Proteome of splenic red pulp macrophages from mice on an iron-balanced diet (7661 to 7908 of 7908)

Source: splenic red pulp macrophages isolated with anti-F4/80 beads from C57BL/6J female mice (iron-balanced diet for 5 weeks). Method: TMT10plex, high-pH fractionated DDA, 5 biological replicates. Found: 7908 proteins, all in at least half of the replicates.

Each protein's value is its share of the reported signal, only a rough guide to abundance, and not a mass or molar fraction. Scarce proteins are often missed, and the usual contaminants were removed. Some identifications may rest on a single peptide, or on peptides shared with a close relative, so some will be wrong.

| Gene | Accession | Amount (ppm) |
| --- | --- | --- |
| Ift22 | A0A0G2JF44 | 2.3 |
| Atp5mj | P56379 | 2.3 |
| Igkv12-89 | A0A075B5L4 | 2.3 |
| Vps37b | Q8R0J7 | 2.3 |
| Cep78 | Q6IRU7 | 2.3 |
| Phlpp1 | Q8CHE4 | 2.3 |
| Lamc1 | F8VQJ3 | 2.3 |
| Ms4a4b | Q9ES61 | 2.3 |
| Cass4 | A0A0R4J199 | 2.3 |
| Ift57 | A0A0R4J1U0 | 2.2 |
| 0610009B22Rik | Q8R3W2 | 2.2 |
| Tcrg-C4 | A0A075B6C7 | 2.2 |
| Tada1 | Q99LM9 | 2.2 |
| Ttc9c | Q810A3 | 2.2 |
| P01654 | P01654 | 2.2 |
| Cd6 | Q61003 | 2.2 |
| Hgf | Q08048 | 2.2 |
| Epc2 | Q8C0I4 | 2.2 |
| Gch1 | Q05915 | 2.2 |
| Dus4l | A0A0R4J016 | 2.2 |
| Rhov | Q8VDU1 | 2.2 |
| Zfp84 | Q9D654 | 2.2 |
| Ighv1-18 | A0A0A6YXN4 | 2.2 |
| Rad51d | B1ARD4 | 2.2 |
| Il18bp | Q9Z0M9 | 2.2 |
| Taz | I7HJS2 | 2.2 |
| Igkv4-55 | A0A0B4J1I9 | 2.2 |
| Mrps18b | Q99N84 | 2.2 |
| Gemin7 | A0A140LJ80 | 2.2 |
| Dnajb8 | A0A0N4SVT8 | 2.2 |
| Ldlr | P35951 | 2.2 |
| Dnase1l1 | Q9D7J6 | 2.2 |
| Homer1 | D3Z6A7 | 2.2 |
| 2410004B18Rik | D6RCI4 | 2.1 |
| Krt7 | Q9DCV7 | 2.1 |
| Taf8 | Q9EQH4 | 2.1 |
| Cmtm7 | Q9ESD6 | 2.1 |
| Rab4a | P56371 | 2.1 |
| Sdf4 | Q61112 | 2.1 |
| Siglecf | B7ZN64 | 2.1 |
| Fam210b | Q9D8B6 | 2.1 |
| Xk | Q059K7 | 2.1 |
| Cfap410 | Q3U699 | 2.1 |
| Zfp26 | G3XA08 | 2.1 |
| Wdr62 | E9PUI7 | 2.1 |
| Arid5b | Q8BM75 | 2.1 |
| Ppp2r5b | Q6PD28 | 2.1 |
| Tubal3 | Q3UX10 | 2.1 |
| Rtel1 | Q0VGM9 | 2.1 |
| Ndst2 | P52850 | 2.1 |
| Ubap1 | Q8BH48 | 2.1 |
| Ighv2-5 | A0A075B5Q3 | 2.1 |
| Cdkn2d | Q60773 | 2.1 |
| Mdm1 | B2RPU6 | 2 |
| Ugt1a6b | K9J7B2 | 2 |
| Kdm4b | B0V2M9 | 2 |
| Klf4 | F2YID5 | 2 |
| Hps4 | Q541V2 | 2 |
| Arg1 | Q61176 | 2 |
| Rnf13 | A0A0G2JEM4 | 2 |
| Tnfsf14 | Q9QYH9 | 2 |
| St8sia4 | A0A087WRA0 | 2 |
| Ms4a3 | Q53ZU3 | 2 |
| Zbtb20 | Q8K0L9 | 2 |
| E2f2 | P56931 | 2 |
| Ndufaf4 | A2AJX3 | 2 |
| Nccrp1 | A0A0A0MQ97 | 2 |
| Adam22 | D3YUP9 | 2 |
| Cela2a | P05208 | 2 |
| Cd300ld4 | A2A7W1 | 2 |
| Gpr137b | A0A0R4J022 | 2 |
| Kcna2 | P63141 | 2 |
| Clk4 | O35493 | 2 |
| Topors | Q80Z37 | 2 |
| Parp16 | Q7TMM8 | 2 |
| Cd34 | Q64314 | 1.9 |
| Polh | Q9JJN0 | 1.9 |
| Mtfp1 | Q9CRB8 | 1.9 |
| Ighv10-3 | A0A075B5T6 | 1.9 |
| Wdcp | Q6NV72 | 1.9 |
| Ighv14-3 | A0A075B5R9 | 1.9 |
| Armcx3 | Q8BHS6 | 1.9 |
| Smad1 | P70340 | 1.9 |
| Ermap | A2A7P7 | 1.9 |
| Ighv2-9 | A0A075B5Q5 | 1.9 |
| Stab1 | G3X973 | 1.9 |
| Ighv1-11 | A0A0A6YWI9 | 1.9 |
| Ero1b | Q8R2E9 | 1.9 |
| Fam185a | Q7TPD2 | 1.9 |
| Col6a1 | Q04857 | 1.9 |
| Septin3 | Q9Z1S5 | 1.9 |
| Ankrd36 | D3Z4K0 | 1.9 |
| Efnb1 | P52795 | 1.9 |
| Nr4a1 | P12813 | 1.9 |
| Eif5a2 | Q8BGY2 | 1.9 |
| Lrp10 | Q7TQH7 | 1.9 |
| Ighv8-12 | A0A0G2JDE1 | 1.9 |
| Colec12 | Q8K4Q8 | 1.9 |
| Gins2 | Q9D600 | 1.8 |
| Cela3b | Q9CQ52 | 1.8 |
| Mb21d1 | D3Z5R0 | 1.8 |
| Inpp5j | A0A075B6D7 | 1.8 |
| Myo1h | A0A0J9YUC4 | 1.8 |
| Clec4a3 | Q8JZX6 | 1.8 |
| Pde3a | B2RR84 | 1.8 |
| Commd8 | A0A0G2JH18 | 1.8 |
| Rpl32-ps | P17932 | 1.8 |
| Spty2d1 | Q68FG3 | 1.8 |
| Tulp3 | A0A0N4SVN5 | 1.8 |
| Relt | Q8BX43 | 1.8 |
| Orm2 | P07361 | 1.8 |
| Dcun1d4 | B7ZMU0 | 1.8 |
| Tmem223 | Q9CQE2 | 1.8 |
| Ctif | E9Q1U6 | 1.8 |
| Camk2b | Q5SVI0 | 1.8 |
| Igkv4-63 | A0A075B5M1 | 1.8 |
| Apobec1 | A0A0N4SVL6 | 1.8 |
| Rnpepl1 | G5E872 | 1.7 |
| Ikzf2 | A0A087WNY4 | 1.7 |
| Trim39 | E9QLN4 | 1.7 |
| Gpn3 | F7CWA0 | 1.7 |
| Csrp2 | P97314 | 1.7 |
| Supt20 | A0A0G2JEY3 | 1.7 |
| Pakap | A2API8 | 1.7 |
| Mfsd14a | P70187 | 1.7 |
| Gng2 | P63213 | 1.7 |
| Ighv3-1 | A0A075B5S6 | 1.7 |
| Rbm7 | Q14A95 | 1.7 |
| Pla2g6 | P97819 | 1.7 |
| Ubqln2 | Q9QZM0 | 1.7 |
| Borcs6 | Q9D6W8 | 1.7 |
| Dynll1 | P63168 | 1.7 |
| Cox10 | Q3U3N1 | 1.7 |
| Runx2 | E0CY45 | 1.7 |
| Polrmt | E9PWD9 | 1.7 |
| Zbtb44 | Q8R0A2 | 1.7 |
| Sugp2 | Q8CH09 | 1.7 |
| Rfxank | Q9Z205 | 1.7 |
| Fat4 | Q2PZL6 | 1.6 |
| Deptor | B2ZRS5 | 1.6 |
| Washc1 | Q8VDD8 | 1.6 |
| Bok | A0A087WR00 | 1.6 |
| Mcc | E9PWI3 | 1.6 |
| Ube2w | A0A0A0MQF3 | 1.6 |
| Reep6 | D3Z6V2 | 1.6 |
| Itpripl1 | A2ASA8 | 1.6 |
| Klra9 | Q2TJJ8 | 1.6 |
| Map3k6 | A0A0A0MQ82 | 1.6 |
| Syngr1 | O55100 | 1.6 |
| Ccdc59 | Q8R2N0 | 1.6 |
| Rinl | Q80UW3 | 1.6 |
| B4galt7 | D3Z065 | 1.6 |
| Gsta3 | A0A087WQI6 | 1.6 |
| Usp35 | M0QWN7 | 1.6 |
| E4f1 | Q8CCE9 | 1.6 |
| Panx1 | Q9JIP4 | 1.6 |
| Ifnar1 | P33896 | 1.6 |
| Etfrf1 | Q91V16 | 1.6 |
| Txlna | Q6PAM1 | 1.6 |
| Nectin4 | Q8R007 | 1.5 |
| Ept1 | D6RE20 | 1.5 |
| Dcun1d3 | D3YWG7 | 1.5 |
| Asb7 | Q91ZU0 | 1.5 |
| Nek3 | F8WGD4 | 1.5 |
| Spc24 | Q9D083 | 1.5 |
| Slc38a2 | Q8CFE6 | 1.5 |
| Klhdc10 | Q6PAR0 | 1.5 |
| Timm10 | P62073 | 1.5 |
| Esco2 | Q8CIB9 | 1.5 |
| Aebp2 | A0A0R4J0T6 | 1.5 |
| Ms4a6c | Q99N08 | 1.4 |
| Abcc10 | Q8R4P9 | 1.4 |
| Vcpkmt | Q8C436 | 1.4 |
| Muc13 | P19467 | 1.4 |
| Fabp1 | P12710 | 1.4 |
| Apod | P51910 | 1.4 |
| Rrp36 | A0A0R4J045 | 1.4 |
| Itih2 | G3X977 | 1.4 |
| Itga8 | A2ARA8 | 1.4 |
| Gtpbp6 | A0A0R4J0Z0 | 1.4 |
| Urm1 | Q9D2P4 | 1.4 |
| St6galnac4 | Q8C3J2 | 1.4 |
| Pdf | S4R2K0 | 1.4 |
| Hal | B2RXW1 | 1.4 |
| Clec4a2 | Q923C7 | 1.3 |
| F2rl3 | O88634 | 1.3 |
| Fam151b | D3YUE4 | 1.3 |
| Myo6 | E9PVU0 | 1.3 |
| Adipor1 | Q53YY4 | 1.3 |
| Cd248 | Q91V98 | 1.3 |
| Umad1 | E0CXP6 | 1.3 |
| Pld2 | J3QN26 | 1.3 |
| Fchsd1 | Q6PFY1 | 1.3 |
| Fam98c | D3Z100 | 1.3 |
| Mtg2 | A2AFK4 | 1.3 |
| Med12l | A0A0G2JET8 | 1.3 |
| Esrra | O08580 | 1.3 |
| Cfap46 | E9Q2C0 | 1.3 |
| Hgh1 | Q8C3I8 | 1.3 |
| Ube2e3 | B2FDH0 | 1.3 |
| Rpp40 | Q8R1F9 | 1.3 |
| Taf12 | E9QNT5 | 1.3 |
| Gpx7 | Q3TNK3 | 1.3 |
| Klf2 | Q60843 | 1.3 |
| Slc31a2 | Q4KL43 | 1.2 |
| Lag3 | Q61790 | 1.2 |
| Ucp3 | B2RTM2 | 1.2 |
| Emp2 | O88662 | 1.2 |
| Rnf34 | Q99KR6 | 1.2 |
| Siglec10 | Q80ZE3 | 1.2 |
| Neu3 | Q543I9 | 1.2 |
| Cpa1 | Q7TPZ8 | 1.2 |
| Slc25a38 | D6RCI6 | 1.2 |
| Rangrf | Q9JIB0 | 1.2 |
| Rlig1 | Q8BHN7 | 1.2 |
| Rit2 | F2Z432 | 1.1 |
| Lpl | P11152 | 1.1 |
| Tspan7 | Q3UHG5 | 1.1 |
| Gpr182 | G3X9R9 | 1.1 |
| Gatc | Q8CBY0 | 1.1 |
| Mmab | Q9D273 | 1.1 |
| Grk5 | Q3TST4 | 1.1 |
| Ddah1 | D3YU15 | 1.1 |
| Scai | Q8C8N2 | 1.1 |
| Xrcc2 | Q9CX47 | 1.1 |
| Znrf2 | F6X469 | 1.1 |
| Tle1 | Q5SQA2 | 1 |
| Mtnd4l | P03903 | 0.99 |
| Mfsd14b | Q8CIA9 | 0.98 |
| Tasl | Q08EG0 | 0.96 |
| Cyp4f37 | Q3V1F1 | 0.95 |
| Stmn4 | D3Z4C2 | 0.93 |
| Clec7a | Q6QLQ4 | 0.89 |
| Phactr4 | Q501J7 | 0.88 |
| Srgn | P13609 | 0.86 |
| Mtco1 | P00397 | 0.84 |
| Slc6a9 | E9Q3V0 | 0.81 |
| Tmem87b | Q8BKU8 | 0.8 |
| Bend3 | Q6PAL0 | 0.79 |
| Bcar1 | Q61140 | 0.79 |
| Pvr | Q8K094 | 0.77 |
| Trim8 | Q99PJ2 | 0.77 |
| Mcm9 | Q2KHI9 | 0.75 |
| Sufu | D3Z7B6 | 0.71 |
| Axin1 | E9QMJ8 | 0.69 |
| Fam118a | Q91YN1 | 0.68 |
| A430078G23Rik | E9Q7Y4 | 0.63 |
| Ighv8-8 | A0A0A6YXQ0 | 0.44 |